== Neurospora crassa 3-isopropylmalate dehydrogenase (leu-1) ==

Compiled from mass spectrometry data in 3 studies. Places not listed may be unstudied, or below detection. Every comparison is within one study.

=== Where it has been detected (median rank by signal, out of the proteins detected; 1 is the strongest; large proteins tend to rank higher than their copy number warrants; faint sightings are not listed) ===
- cultured cells [no. 210 of 3200 (2 studies, 200 to 230)]
- mycelium [no. 280 of 3600 (1 study)]
- conidia [no. 430 of 3600 (1 study)]